**Arabidopsis thaliana ATR1 – NADPH--cytochrome P450 reductase 1**

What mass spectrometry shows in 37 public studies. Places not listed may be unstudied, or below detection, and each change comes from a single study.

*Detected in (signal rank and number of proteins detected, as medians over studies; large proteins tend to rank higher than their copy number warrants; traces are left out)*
  leaf epidermis — rank 1100 of 3700 (1 study)
  root — rank 1800 of 6600 (5 studies, 1300 to 2200)
  leaf epidermis (Arabidopsis thaliana with Fusarium graminearum) — rank 1500 of 3600 (1 study)
  leaf — rank 1900 of 3700 (3 studies, 1700 to 2000)
  seedling — rank 2100 of 4700 (13 studies, middle half 1800 to 3400)
  shoot — rank 2300 of 5200 (4 studies, 1600 to 3100)
  seed — rank 2900 of 7800 (1 study)
  rosette — rank 2800 of 4600 (2 studies, 2300 to 3300)
  cultured cells — rank 3000 of 5100 (2 studies, 2300 to 3800)
  whole plant — rank 3000 of 4600 (5 studies, 1900 to 6300)
  cell suspension culture — rank 3300 of 4800 (1 study)

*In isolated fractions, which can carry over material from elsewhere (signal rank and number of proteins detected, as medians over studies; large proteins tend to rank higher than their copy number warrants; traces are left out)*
  root, plasma membrane — rank 1000 of 4800 (1 study)

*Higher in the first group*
  gun1-101 clpc1 double mutant (20 days) vs wild type (11 days) — seedlings of Arabidopsis thaliana Col-0 — quantified only in gun1 clpc1 double (n=3)
  lincomycin vs untreated, in Col-0 — 6-day-old Arabidopsis thaliana Col-0 seedlings — 2.8x (n=3)
  lincomycin vs untreated, in gun1-102 mutant — 6-day-old Arabidopsis thaliana gun1-102 mutant seedlings — 2.4x (n=3)
  nitrogen starvation vs control with nitrogen — Arabidopsis thaliana Col-0 plants — 2x (n=4)
  nitrogen starvation vs control with nitrogen, in atg5 knockout — Arabidopsis thaliana plants — 1.8x (n=4)

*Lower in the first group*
  Cvi-0 vs Col-0, imbibed seeds, polysomal fraction — seeds of Arabidopsis thaliana accession Cvi-0 vs seeds of Arabidopsis thaliana accession Col-0 — 2.4x (n=3)
  72 h white light vs 0 h (etiolated) — whole seedlings of Arabidopsis thaliana Col-0 grown 3 days in the dark — 1.7x (n=3)
  carbon starvation vs control with carbon — Arabidopsis thaliana Col-0 plants — 2.2x (n=4)
  carbon starvation vs control with carbon, in atg7 knockout — Arabidopsis thaliana plants — 4.1x (n=4)

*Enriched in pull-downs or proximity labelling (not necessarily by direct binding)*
  CASP1-TurboID vs plasma membrane TurboID (SYP122) — streptavidin pull-downs from roots of Arabidopsis thaliana seedlings fed biotin — 8x (n=3)